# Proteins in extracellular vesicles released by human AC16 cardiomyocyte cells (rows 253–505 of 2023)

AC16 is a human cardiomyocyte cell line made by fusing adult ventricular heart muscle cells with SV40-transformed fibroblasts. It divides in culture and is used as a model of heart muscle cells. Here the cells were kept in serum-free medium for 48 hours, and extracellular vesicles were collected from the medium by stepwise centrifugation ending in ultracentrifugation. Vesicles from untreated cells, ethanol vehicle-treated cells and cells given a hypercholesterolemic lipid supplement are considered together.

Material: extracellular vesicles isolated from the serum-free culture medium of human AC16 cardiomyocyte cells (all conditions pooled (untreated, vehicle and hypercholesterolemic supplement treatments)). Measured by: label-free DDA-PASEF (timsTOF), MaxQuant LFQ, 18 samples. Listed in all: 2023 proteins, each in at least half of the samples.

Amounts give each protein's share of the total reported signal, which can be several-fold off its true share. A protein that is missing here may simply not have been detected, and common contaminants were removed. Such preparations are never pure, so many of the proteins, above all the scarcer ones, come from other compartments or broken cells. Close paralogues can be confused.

253. SEPTIN2 Septin-2 — 840 ppm, usual location: cytoplasm and cytoskeleton
254. SHMT2 Serine hydroxymethyltransferase, mitochondrial — 840 ppm, usual location: mitochondrion and cytoplasm
255. GNB2 Guanine nucleotide-binding protein G(I)/G(S)/G(T) subunit beta-2 — 840 ppm, usual location: cytoplasm and perinuclear region
256. ACTN1 Alpha-actinin-1 — 830 ppm, usual location: cytoplasm and cytoskeleton
257. PSMB6 Proteasome subunit beta type-6 — 820 ppm, usual location: cytoplasm and nucleus
258. RPLP1 Large ribosomal subunit protein P1 — 810 ppm
259. KHDRBS1 KH domain-containing, RNA-binding, signal transduction-associated protein 1 — 810 ppm, usual location: nucleus and cytoplasm
260. AHNAK Neuroblast differentiation-associated protein AHNAK — 800 ppm, usual location: nucleus
261. HNRNPAB Heterogeneous nuclear ribonucleoprotein A/B — 800 ppm, usual location: nucleus and cytoplasm
262. ITGA5 Integrin alpha-5 — 800 ppm, usual location: cell membrane and cell junction
263. ILF2 Interleukin enhancer-binding factor 2 — 800 ppm, usual location: nucleus and nucleolus
264. ITGB1 Integrin beta-1 — 790 ppm, usual location: cell membrane and cell projection
265. RPL9 Large ribosomal subunit protein uL6 — 790 ppm, usual location: cytoplasm
266. PARP1 Poly [ADP-ribose] polymerase 1 — 780 ppm, usual location: chromosome and nucleus
267. ATP1A1 Sodium/potassium-transporting ATPase subunit alpha-1 — 780 ppm, usual location: cell membrane and basolateral cell membrane
268. PTMA Prothymosin alpha — 780 ppm, usual location: nucleus
269. LMNA Prelamin-A/C — 770 ppm, usual location: nucleus and nucleoplasm
270. GNAI2 Guanine nucleotide-binding protein G(i) subunit alpha-2 — 770 ppm, usual location: cytoplasm and cytoskeleton
271. HNRNPL Heterogeneous nuclear ribonucleoprotein L — 760 ppm, usual location: nucleus and nucleoplasm
272. TLN1 Talin-1 — 760 ppm, usual location: cell projection and ruffle membrane
273. GYG1 Glycogenin-1 — 750 ppm, usual location: cytoplasm and nucleus
274. EML4 Echinoderm microtubule-associated protein-like 4 — 750 ppm, usual location: cytoplasm and cytoskeleton
275. AHCY Adenosylhomocysteinase — 750 ppm, usual location: cytoplasm and melanosome
276. NME2 Nucleoside diphosphate kinase B — 750 ppm, usual location: cytoplasm and cell projection
277. YWHAG 14-3-3 protein gamma — 750 ppm, usual location: cytoplasm and cytosol
278. HNRNPR Heterogeneous nuclear ribonucleoprotein R — 750 ppm, usual location: nucleus and microsome
279. PPP2CA/PPP2CB Serine/threonine-protein phosphatase 2A catalytic subunit alpha isoform — 740 ppm, usual location: cytoplasm and nucleus
280. CAPRIN1 Caprin-1 — 740 ppm, usual location: cytoplasm and cytoplasmic ribonucleoprotein granule
281. HSP90AB2P Putative heat shock protein HSP 90-beta 2 — 740 ppm, usual location: cytoplasm
282. C1R Complement C1r subcomponent — 730 ppm, usual location: secreted and cell surface
283. SYNE2 Nesprin-2 — 730 ppm, usual location: nucleus and sarcoplasmic reticulum membrane
284. EIF3I Eukaryotic translation initiation factor 3 subunit I — 730 ppm, usual location: cytoplasm
285. PSMC6 26S proteasome regulatory subunit 10B — 730 ppm, usual location: cytoplasm and nucleus
286. CCT8 T-complex protein 1 subunit theta — 730 ppm, usual location: cytoplasm and cytoskeleton
287. SRSF2 Serine/arginine-rich splicing factor 2 — 720 ppm, usual location: nucleus and nucleoplasm
288. PAPSS2 Bifunctional 3'-phosphoadenosine 5'-phosphosulfate synthase 2 — 720 ppm
289. NANS N-acetylneuraminate-9-phosphate synthase — 710 ppm
290. EIF3C/EIF3CL Eukaryotic translation initiation factor 3 subunit C — 710 ppm, usual location: cytoplasm
291. EIF3A Eukaryotic translation initiation factor 3 subunit A — 710 ppm, usual location: cytoplasm
292. P4HB Protein disulfide-isomerase — 700 ppm, usual location: endoplasmic reticulum and melanosome
293. SNRPD1 Small nuclear ribonucleoprotein Sm D1 — 690 ppm, usual location: cytoplasm and cytosol
294. PDIA3 Protein disulfide-isomerase A3 — 690 ppm, usual location: endoplasmic reticulum and melanosome
295. TPM3 Tropomyosin alpha-3 chain — 690 ppm, usual location: cytoplasm and cytoskeleton
296. FBLN2 Fibulin-2 — 690 ppm, usual location: secreted and extracellular space
297. HLA-B HLA class I histocompatibility antigen, B alpha chain — 690 ppm, usual location: cell membrane and endoplasmic reticulum
298. COL5A2 Collagen alpha-2(V) chain — 690 ppm, usual location: secreted and extracellular space
299. PSMD6 26S proteasome non-ATPase regulatory subunit 6 — 680 ppm
300. CD59 CD59 glycoprotein — 680 ppm, usual location: cell membrane and secreted
301. RAB1B Ras-related protein Rab-1B — 680 ppm, usual location: cytoplasm and membrane
302. EDC4 Enhancer of mRNA-decapping protein 4 — 680 ppm, usual location: cytoplasm and p-body
303. ALDOC Fructose-bisphosphate aldolase C — 680 ppm
304. PSMC3 26S proteasome regulatory subunit 6A — 680 ppm, usual location: cytoplasm and nucleus
305. CCT4 T-complex protein 1 subunit delta — 670 ppm, usual location: cytoplasm and melanosome
306. PSMA2 Proteasome subunit alpha type-2 — 670 ppm, usual location: cytoplasm and nucleus
307. RUVBL1 RuvB-like 1 — 670 ppm, usual location: nucleus and nucleoplasm
308. TPM2 Tropomyosin beta chain — 670 ppm, usual location: cytoplasm and cytoskeleton
309. EXOC3 Exocyst complex component 3 — 670 ppm, usual location: cytoplasm and perinuclear region
310. CSE1L Exportin-2 — 670 ppm, usual location: cytoplasm and nucleus
311. COPA Coatomer subunit alpha — 670 ppm, usual location: cytoplasm and Golgi
312. SRSF1 Serine/arginine-rich splicing factor 1 — 670 ppm, usual location: cytoplasm and nucleus
313. PDCD6 Programmed cell death protein 6 — 660 ppm, usual location: endoplasmic reticulum and cytoplasmic vesicle
314. PHGDH D-3-phosphoglycerate dehydrogenase — 650 ppm
315. PSMD3 26S proteasome non-ATPase regulatory subunit 3 — 650 ppm
316. LAMA4 Laminin subunit alpha-4 — 650 ppm, usual location: secreted and extracellular space
317. DYNC1I2 Cytoplasmic dynein 1 intermediate chain 2 — 650 ppm, usual location: cytoplasm and cytoskeleton
318. EIF3F Eukaryotic translation initiation factor 3 subunit F — 640 ppm, usual location: cytoplasm
319. EIF2S3/EIF2S3B Eukaryotic translation initiation factor 2 subunit 3 — 640 ppm, usual location: cytoplasm and cytosol
320. EIF3E Eukaryotic translation initiation factor 3 subunit E — 640 ppm, usual location: cytoplasm and nucleus
321. BSG Basigin — 640 ppm, usual location: melanosome and cell membrane
322. G6PD Glucose-6-phosphate 1-dehydrogenase — 640 ppm, usual location: cytoplasm and cytosol
323. DDX17 Probable ATP-dependent RNA helicase DDX17 — 640 ppm, usual location: nucleus and nucleolus
324. PTGES3 Prostaglandin E synthase 3 — 630 ppm, usual location: cytoplasm
325. SNRPGP15/SNRPG Putative small nuclear ribonucleoprotein G-like protein 15 — 620 ppm, usual location: nucleus
326. SF3B3 Splicing factor 3B subunit 3 — 620 ppm, usual location: nucleus
327. RPS27L Ribosomal protein eS27-like — 620 ppm
328. PLAUR Urokinase plasminogen activator surface receptor — 620 ppm, usual location: cell membrane and cell projection
329. PFKP ATP-dependent 6-phosphofructokinase, platelet type — 620 ppm, usual location: cytoplasm
330. SLC3A2 Amino acid transporter heavy chain SLC3A2 — 620 ppm, usual location: apical cell membrane and cell membrane
331. TFPI Tissue factor pathway inhibitor — 620 ppm, usual location: secreted and microsome membrane
332. PAICS Bifunctional phosphoribosylaminoimidazole carboxylase/phosphoribosylaminoimidazole succinocarboxamide synthetase — 610 ppm
333. RAB11FIP1 Rab11 family-interacting protein 1 — 610 ppm, usual location: recycling endosome and cytoplasmic vesicle
334. GSTP1 Glutathione S-transferase P — 610 ppm, usual location: cytoplasm and mitochondrion
335. ARPC2 Actin-related protein 2/3 complex subunit 2 — 610 ppm, usual location: cytoplasm and cytoskeleton
336. CCT6A T-complex protein 1 subunit zeta — 610 ppm, usual location: cytoplasm
337. RBMX/RBMXL1 RNA-binding motif protein, X chromosome — 610 ppm, usual location: nucleus
338. FLNB Filamin-B — 600 ppm, usual location: cytoplasm and cell cortex
339. EIF2S1 Eukaryotic translation initiation factor 2 subunit 1 — 600 ppm, usual location: cytoplasm and stress granule
340. ACTR3 Actin-related protein 3 — 590 ppm, usual location: cytoplasm and cytoskeleton
341. HNRNPF Heterogeneous nuclear ribonucleoprotein F — 590 ppm, usual location: nucleus and nucleoplasm
342. LAMA1 Laminin subunit alpha-1 — 590 ppm, usual location: secreted and extracellular space
343. HNRNPA3 Heterogeneous nuclear ribonucleoprotein A3 — 590 ppm, usual location: nucleus
344. CAPZA1 F-actin-capping protein subunit alpha-1 — 590 ppm, usual location: cytoplasm and cytoskeleton
345. TCP1 T-complex protein 1 subunit alpha — 590 ppm, usual location: cytoplasm and cytosol
346. ARHGDIA Rho GDP-dissociation inhibitor 1 — 590 ppm, usual location: cytoplasm
347. GSN Gelsolin — 590 ppm, usual location: cytoplasm and cytoskeleton
348. SEPTIN11 Septin-11 — 590 ppm, usual location: cytoplasm and cytoskeleton
349. H1-3 Histone H1.3 — 580 ppm, usual location: nucleus and chromosome
350. DARS1 Aspartate--tRNA ligase, cytoplasmic — 580 ppm, usual location: cytoplasm and cytosol
351. COL5A1 Collagen alpha-1(V) chain — 580 ppm, usual location: secreted and extracellular space
352. VARS1 Valine--tRNA ligase — 580 ppm
353. SUB1 Activated RNA polymerase II transcriptional coactivator p15 — 580 ppm, usual location: nucleus
354. COPB2 Coatomer subunit beta' — 580 ppm, usual location: cytoplasm and cytosol
355. GGH Gamma-glutamyl hydrolase — 580 ppm, usual location: secreted and extracellular space
356. PSMC4 26S proteasome regulatory subunit 6B — 580 ppm, usual location: cytoplasm and nucleus
357. SLTM SAFB-like transcription modulator — 570 ppm, usual location: nucleus
358. RPL19 Large ribosomal subunit protein eL19 — 570 ppm, usual location: cytoplasm
359. RAC1/RAC2 Ras-related C3 botulinum toxin substrate 1 — 570 ppm, usual location: cell membrane and melanosome
360. CORO1C Coronin-1C — 560 ppm, usual location: cell membrane and cell projection
361. ATIC Bifunctional purine biosynthesis protein ATIC — 560 ppm, usual location: cytoplasm and cytosol
362. TRMT5 tRNA (guanine(37)-N(1))-methyltransferase — 560 ppm, usual location: mitochondrion and nucleus
363. PSMD11 26S proteasome non-ATPase regulatory subunit 11 — 560 ppm, usual location: nucleus and cytoplasm
364. EIF3L Eukaryotic translation initiation factor 3 subunit L — 560 ppm, usual location: cytoplasm
365. EEF1B2 Elongation factor 1-beta — 560 ppm
366. G3BP1 Ras GTPase-activating protein-binding protein 1 — 550 ppm, usual location: cytoplasm and cytosol
367. SFPQ Splicing factor, proline- and glutamine-rich — 540 ppm, usual location: nucleus and cytoplasm
368. PTGFRN Prostaglandin F2 receptor negative regulator — 530 ppm, usual location: endoplasmic reticulum and Golgi
369. RAP1B/RAP1BL Ras-related protein Rap-1b — 530 ppm, usual location: cell membrane and cytoplasm
370. MCM2 DNA replication licensing factor MCM2 — 530 ppm, usual location: nucleus and chromosome
371. AARS1 Alanine--tRNA ligase, cytoplasmic — 530 ppm, usual location: cytoplasm and nucleus
372. H1-0 Histone H1.0 — 530 ppm, usual location: nucleus and chromosome
373. SF3A3 Splicing factor 3A subunit 3 — 530 ppm, usual location: nucleus
374. PSMC5 26S proteasome regulatory subunit 8 — 530 ppm, usual location: cytoplasm and nucleus
375. TUBA4A Tubulin alpha-4A chain — 520 ppm, usual location: cytoplasm and cytoskeleton
376. RARS1 Arginine--tRNA ligase, cytoplasmic — 520 ppm, usual location: cytoplasm and cytosol
377. APRT Adenine phosphoribosyltransferase — 520 ppm, usual location: cytoplasm
378. LARS1 Leucine--tRNA ligase, cytoplasmic — 520 ppm, usual location: cytoplasm
379. CDK1 Cyclin-dependent kinase 1 — 520 ppm, usual location: nucleus and cytoplasm
380. EIF3B Eukaryotic translation initiation factor 3 subunit B — 510 ppm, usual location: cytoplasm and stress granule
381. MPST 3-mercaptopyruvate sulfurtransferase — 510 ppm, usual location: cytoplasm and mitochondrion
382. SEPTIN7 Septin-7 — 510 ppm, usual location: cytoplasm and chromosome
383. RUVBL2 RuvB-like 2 — 510 ppm, usual location: nucleus and nucleoplasm
384. PSMB7 Proteasome subunit beta type-7 — 510 ppm, usual location: cytoplasm and nucleus
385. PCSK9 Proprotein convertase subtilisin/kexin type 9 — 500 ppm, usual location: cytoplasm and secreted
386. PPIB Peptidyl-prolyl cis-trans isomerase B — 500 ppm, usual location: virion and endoplasmic reticulum
387. PSMB8 Proteasome subunit beta type-8 — 500 ppm, usual location: cytoplasm and nucleus
388. MYL1/MYL3 Myosin light chain 1/3, skeletal muscle isoform — 500 ppm
389. CCT5 T-complex protein 1 subunit epsilon — 500 ppm, usual location: cytoplasm and cytoskeleton
390. SRP14 Signal recognition particle 14 kDa protein — 500 ppm, usual location: cytoplasm
391. GNG12 Guanine nucleotide-binding protein G(I)/G(S)/G(O) subunit gamma-12 — 500 ppm, usual location: cell membrane
392. RAB7A Ras-related protein Rab-7a — 500 ppm, usual location: cytoplasmic vesicle and phagosome membrane
393. MACROH2A1 Core histone macro-H2A.1 — 500 ppm, usual location: nucleus and chromosome
394. PSMD1 26S proteasome non-ATPase regulatory subunit 1 — 500 ppm
395. EZR Ezrin — 500 ppm, usual location: apical cell membrane and cell projection
396. UGDH UDP-glucose 6-dehydrogenase — 490 ppm
397. EIF3D Eukaryotic translation initiation factor 3 subunit D — 490 ppm, usual location: cytoplasm
398. COPG1 Coatomer subunit gamma-1 — 490 ppm, usual location: cytoplasm and Golgi
399. PRMT1 Protein arginine N-methyltransferase 1 — 490 ppm, usual location: nucleus and nucleoplasm
400. SERPINE1 Plasminogen activator inhibitor 1 — 490 ppm, usual location: secreted
401. EMILIN1 EMILIN-1 — 490 ppm, usual location: secreted and extracellular space
402. FAM120A Constitutive coactivator of PPAR-gamma-like protein 1 — 490 ppm, usual location: cytoplasm and cell membrane
403. CLTA Clathrin light chain A — 490 ppm, usual location: cytoplasmic vesicle membrane and membrane
404. IQGAP1 Ras GTPase-activating-like protein IQGAP1 — 490 ppm, usual location: cell membrane and nucleus
405. PCNA Proliferating cell nuclear antigen — 490 ppm, usual location: nucleus
406. SPTAN1 Spectrin alpha chain, non-erythrocytic 1 — 490 ppm, usual location: cytoplasm and cytoskeleton
407. PA2G4 Proliferation-associated protein 2G4 — 490 ppm, usual location: cytoplasm and nucleus
408. CBR1 Carbonyl reductase [NADPH] 1 — 480 ppm, usual location: cytoplasm
409. ALYREF THO complex subunit 4 — 480 ppm, usual location: nucleus and cytoplasm
410. TUBA1C Tubulin alpha-1C chain — 470 ppm, usual location: cytoplasm and cytoskeleton
411. PSMC2 26S proteasome regulatory subunit 7 — 470 ppm, usual location: cytoplasm
412. STRAP Serine-threonine kinase receptor-associated protein — 470 ppm, usual location: cytoplasm and nucleus
413. CALR Calreticulin — 460 ppm, usual location: endoplasmic reticulum and cytoplasm
414. RTCB RNA-splicing ligase RtcB homolog — 460 ppm, usual location: nucleus and cytoplasm
415. RPL34 Large ribosomal subunit protein eL34 — 460 ppm, usual location: cytoplasm and cytosol
416. SUPT16H FACT complex subunit SPT16 — 460 ppm, usual location: nucleus and chromosome
417. DNAJA1 DnaJ homolog subfamily A member 1 — 460 ppm, usual location: membrane and cytoplasm
418. SYNE1 Nesprin-1 — 460 ppm, usual location: nucleus and cytoplasm
419. MAP7D1 MAP7 domain-containing protein 1 — 460 ppm, usual location: cytoplasm and cytoskeleton
420. EDIL3 EGF-like repeat and discoidin I-like domain-containing protein 3 — 460 ppm, usual location: secreted
421. CACYBP Calcyclin-binding protein — 460 ppm, usual location: nucleus and cytoplasm
422. ATP5F1B ATP synthase F(1) complex subunit beta, mitochondrial — 450 ppm, usual location: mitochondrion
423. SNRPA U1 small nuclear ribonucleoprotein A — 450 ppm, usual location: nucleus
424. SARS1 Serine--tRNA ligase, cytoplasmic — 450 ppm, usual location: cytoplasm and nucleus
425. BUB3 Mitotic checkpoint protein BUB3 — 450 ppm, usual location: nucleus and chromosome
426. HDLBP Vigilin — 440 ppm, usual location: cytoplasm and nucleus
427. CCT7 T-complex protein 1 subunit eta — 440 ppm, usual location: cytoplasm
428. EIF4A3 Eukaryotic initiation factor 4A-III — 440 ppm, usual location: nucleus and cytoplasm
429. ANXA11 Annexin A11 — 440 ppm, usual location: cytoplasm and melanosome
430. MTHFD1 C-1-tetrahydrofolate synthase, cytoplasmic — 440 ppm, usual location: cytoplasm
431. HSP90B1 Endoplasmin — 440 ppm, usual location: endoplasmic reticulum and sarcoplasmic reticulum lumen
432. HLA-C HLA class I histocompatibility antigen, C alpha chain — 440 ppm, usual location: cell membrane and endoplasmic reticulum
433. MAP4 Microtubule-associated protein 4 — 440 ppm, usual location: cytoplasm and cytoskeleton
434. C1S Complement C1s subcomponent — 440 ppm, usual location: secreted and cell surface
435. PPP2R1A Serine/threonine-protein phosphatase 2A 65 kDa regulatory subunit A alpha isoform — 430 ppm, usual location: cytoplasm and nucleus
436. SDC1 Syndecan-1 — 430 ppm, usual location: membrane and secreted
437. ABCF1 ATP-binding cassette sub-family F member 1 — 430 ppm, usual location: cytoplasm and nucleus
438. SSB Lupus La protein — 430 ppm, usual location: nucleus
439. CHLSN Protein cholesin — 430 ppm, usual location: secreted
440. RPS5 Small ribosomal subunit protein uS7 — 430 ppm, usual location: cytoplasm and nucleus
441. PLEC Plectin — 430 ppm, usual location: cytoplasm and cytoskeleton
442. ACTR1A Alpha-centractin — 430 ppm, usual location: cytoplasm and cytoskeleton
443. CHMP5 Charged multivesicular body protein 5 — 430 ppm, usual location: cytoplasm and cytosol
444. KARS1 Lysine--tRNA ligase — 430 ppm, usual location: cytoplasm and cytosol
445. DHX9 ATP-dependent RNA helicase A — 420 ppm, usual location: nucleus and nucleoplasm
446. SNRPE Small nuclear ribonucleoprotein E — 420 ppm, usual location: cytoplasm and cytosol
447. EHD1 EH domain-containing protein 1 — 420 ppm, usual location: recycling endosome membrane and early endosome membrane
448. RAB2A Ras-related protein Rab-2A — 420 ppm, usual location: endoplasmic reticulum and melanosome
449. MAP1B Microtubule-associated protein 1B — 420 ppm, usual location: cytoplasm and cytoskeleton
450. XPO1 Exportin-1 — 420 ppm, usual location: cytoplasm and nucleus
451. SF3B6 Splicing factor 3B subunit 6 — 420 ppm, usual location: nucleus
452. CLIC4 Chloride intracellular channel protein 4 — 420 ppm, usual location: cytoplasm and cytoskeleton
453. TOP1 DNA topoisomerase 1 — 410 ppm, usual location: nucleus and nucleolus
454. FKBP4 Peptidyl-prolyl cis-trans isomerase FKBP4 — 410 ppm, usual location: cytoplasm and cytosol
455. TP53BP1 TP53-binding protein 1 — 410 ppm, usual location: nucleus and chromosome
456. CAV1 Caveolin-1 — 410 ppm, usual location: Golgi and cell membrane
457. NARS1 Asparagine--tRNA ligase, cytoplasmic — 410 ppm, usual location: cytoplasm
458. SF3A1 Splicing factor 3A subunit 1 — 410 ppm, usual location: nucleus
459. MYO1C Unconventional myosin-Ic — 410 ppm, usual location: cytoplasm and nucleus
460. FBN2 Fibrillin-2 — 410 ppm, usual location: secreted and extracellular space
461. YBX3 Y-box-binding protein 3 — 400 ppm, usual location: cytoplasm and nucleus
462. TRIM28 Transcription intermediary factor 1-beta — 400 ppm, usual location: nucleus
463. SLC7A5 Large neutral amino acids transporter small subunit 1 — 400 ppm, usual location: apical cell membrane and cell membrane
464. S100A6 Protein S100-A6 — 400 ppm, usual location: nucleus and cytoplasm
465. KPNB1 Importin subunit beta-1 — 400 ppm, usual location: cytoplasm and nucleus
466. SERBP1 SERPINE1 mRNA-binding protein 1 — 400 ppm, usual location: cytoplasm and nucleus
467. RPA1 Replication protein A 70 kDa DNA-binding subunit — 400 ppm, usual location: nucleus and pml body
468. U2AF1 Splicing factor U2AF 35 kDa subunit — 400 ppm, usual location: nucleus
469. STIP1 Stress-induced-phosphoprotein 1 — 400 ppm, usual location: cytoplasm and nucleus
470. COPE Coatomer subunit epsilon — 390 ppm, usual location: cytoplasm and Golgi
471. EPRS1 Bifunctional glutamate/proline--tRNA ligase — 390 ppm, usual location: cytoplasm and cytosol
472. SHMT1 Serine hydroxymethyltransferase, cytosolic — 390 ppm, usual location: cytoplasm
473. PCBP2 Poly(rC)-binding protein 2 — 390 ppm, usual location: nucleus and cytoplasm
474. GFPT1 Glutamine--fructose-6-phosphate aminotransferase [isomerizing] 1 — 390 ppm
475. RAB11B/RAB11A Ras-related protein Rab-11B — 390 ppm, usual location: recycling endosome membrane and cytoplasmic vesicle
476. COPB1 Coatomer subunit beta — 390 ppm, usual location: cytoplasm and Golgi
477. DHX15 ATP-dependent RNA helicase DHX15 — 390 ppm, usual location: nucleus and nucleolus
478. SRP9 Signal recognition particle 9 kDa protein — 380 ppm, usual location: cytoplasm
479. CLSTN1 Calsyntenin-1 — 380 ppm, usual location: postsynaptic cell membrane and endoplasmic reticulum
480. GNAS Guanine nucleotide-binding protein G(s) subunit alpha isoforms XLas — 380 ppm, usual location: cell membrane and apical cell membrane
481. PLOD1 Procollagen-lysine,2-oxoglutarate 5-dioxygenase 1 — 380 ppm, usual location: rough endoplasmic reticulum membrane
482. NTN4 Netrin-4 — 380 ppm, usual location: secreted and extracellular space
483. GARS1 Glycine--tRNA ligase — 370 ppm, usual location: cytoplasm and cell projection
484. OCC1 Overexpressed in colon carcinoma 1 protein — 370 ppm
485. IARS1 Isoleucine--tRNA ligase, cytoplasmic — 370 ppm, usual location: cytoplasm and cytosol
486. PSIP1 PC4 and SFRS1-interacting protein — 370 ppm, usual location: nucleus
487. PHF5A PHD finger-like domain-containing protein 5A — 370 ppm, usual location: nucleus
488. SND1 Staphylococcal nuclease domain-containing protein 1 — 370 ppm, usual location: cytoplasm and nucleus
489. MAPK1 Mitogen-activated protein kinase 1 — 370 ppm, usual location: cytoplasm and cytoskeleton
490. SSRP1 FACT complex subunit SSRP1 — 370 ppm, usual location: nucleus and nucleolus
491. STOM Stomatin — 370 ppm, usual location: cell membrane and cytoplasm
492. AKR7A2/AKR7L Aflatoxin B1 aldehyde reductase member 2 — 370 ppm, usual location: mitochondrion and Golgi
493. RANBP1 Ran-specific GTPase-activating protein — 370 ppm
494. DCN Decorin — 370 ppm, usual location: secreted and extracellular space
495. MTA2 Metastasis-associated protein MTA2 — 360 ppm, usual location: nucleus
496. CS Citrate synthase, mitochondrial — 360 ppm, usual location: mitochondrion
497. VPS35 Vacuolar protein sorting-associated protein 35 — 360 ppm, usual location: cytoplasm and membrane
498. ALDH9A1 4-trimethylaminobutyraldehyde dehydrogenase — 360 ppm, usual location: cytoplasm and cytosol
499. PSMC1 26S proteasome regulatory subunit 4 — 360 ppm, usual location: cytoplasm and nucleus
500. MCM7 DNA replication licensing factor MCM7 — 360 ppm, usual location: nucleus and chromosome
501. SRP72 Signal recognition particle subunit SRP72 — 360 ppm, usual location: cytoplasm and endoplasmic reticulum
502. CLEC11A C-type lectin domain family 11 member A — 360 ppm, usual location: cytoplasm and secreted
503. PSMD12 26S proteasome non-ATPase regulatory subunit 12 — 360 ppm
504. SF3B4 Splicing factor 3B subunit 4 — 360 ppm, usual location: nucleus
505. EIF3H Eukaryotic translation initiation factor 3 subunit H — 360 ppm, usual location: cytoplasm